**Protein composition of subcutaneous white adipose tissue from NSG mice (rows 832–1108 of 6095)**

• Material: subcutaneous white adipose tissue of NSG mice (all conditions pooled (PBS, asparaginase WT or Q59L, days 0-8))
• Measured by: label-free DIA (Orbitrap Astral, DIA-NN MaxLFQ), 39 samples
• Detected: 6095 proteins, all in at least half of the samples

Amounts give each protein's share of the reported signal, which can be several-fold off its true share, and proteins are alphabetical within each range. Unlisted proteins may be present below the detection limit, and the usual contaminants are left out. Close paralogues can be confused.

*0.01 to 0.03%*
Aars1; Abhd14b; Ablim1; Acad10; Acad9; Acadsb; Ace; Acp6; Actr1a; Ada; Adhfe1; Adi1; Adk; Afg2a; Afm; Aip; Ak1.
Aldh7a1; Anp32b; Anxa11; Ap1m1; Ap2a1; Ap2b1; Apeh; Apex1; Apoc1; Apool; Arcn1; Arl8b; Arpc3; Art3; Asah1; Asph; Atp5mg.
Atp6v1f; Bag3; Basp1; Bckdhb; Bin1; C1qb; Ca4; Cadm3; Cand1; Cbr3; Cbx1; Cbx3; Cct4; Cct5; Cct7; Cct8; Cfd.
Chchd2; Chdh; Clic4; Cmpk2; Cnn1; Coasy; Col3a1; Copa; Copb1; Cops7a; Copz1; Coro1a; Coro1c; Crk; Cryz; Cyp4b1; Czib.
Dad1; Dars1; Ddah1; Ddx39b; Ddx5; Des; Dnajc25; Dnm2; Dpp4; Dpysl3; Dync1h1; Dync1i2; Dynlrb1; Ech1; Efhd2; Egfr; Eif1.
Eif2s3x; Eif3b; Eif3i; Eif3j1/Eif3j2; Eif3k; Eif3l; Eif4e; Eif4h; Eif5a; Eif6; Elavl1; Elob; Eno3; Eprs1; Eps15; Erh; Erlin2.
Erp44; Fbln5; Fcgr2; Fermt2; Fhl1; Fitm2; Fkbp9; Flnb; Fubp1; Get3; Glrx; Gna13; Gnai2; Got2; Gpd2; Gphn; Gpld1.
Grb2; Gsr; Gsta4; Gstt3; H2-Q9; Hal; Hars1; Hdgfl3; Hk1; Hp1bp3; Hsd17b8; Hspa12a; Hspa1b/Hspa1a; Hspb8; Iah1; Iars2; Il1r1.
Il1rap; Iqgap1; Isg15; Isoc1; Itih1; Itih5; Kctd12; Khdrbs1; Krt19; L3hypdh; Lamtor5; Ldah; Lman2l; Lonp1; Lpp; Lsm3; Lypla1.
Maob; Mapre1; Mecr; Mrpl12; Mrpl30; Mtap; Mtatp8; Mup3; Myl11; Mylk; Myo1d; Naga; Napg; Naxe; Ndufa5; Ndufb3; Ndufc2.
Nefh; Nfib; Nfu1; Nipsnap2; Nnmt; Nol3; Nono; Npepl1; Npepps; Npl; Nsf; Nsfl1c; Nt5c; Nudc; Nudt5; Ola1; Pak2.
Palmd; Park7; Pde12; Pdlim1; Pecam1; Pfkl; Pfkm; Plaat3; Plod1; Pmpcb; Pnpla2; Pon2; Ppm1b; Ppp1ca; Ppp1cb; Ppp2r5a; Ppp3ca.
Prps2; Psma2; Psmb3; Psmc2; Psmc5; Psmd11; Psmd14; Psmd2; Psmd7; Pygl; Rabif; Rac1; Rala; Ranbp1; Retn; Rexo2; Rmdn3.
Rpe; Rpl24; Rpl26; Rpl28; Rpl35a; Rpl38; Rps6ka3; Samm50; Sdr39u1; Septin8; Serbp1; Serpina6; Sfxn1; Sgcd; Sh3glb1; Slc16a1; Slc1a5.
Slc25a22; Snd1; Snrpd2; Snrpe; Snx5; Snx6; Sord; Sparc; Srm; Srsf3; Srsf7; Steap3; Stx7; Surf4; Tbcb; Tecr; Timm13.
Tmed2; Tmed9; Tmem120b; Tmod3; Tmpo; Tnni2; Tomm22; Trappc3; Tsn; Twf1; Ube2k; Uchl1; Ugdh; Uggt1; Uqcr10; Vapa; Vnn1.
Vps26b; Vps29; Wars1; Wdr12; Ykt6.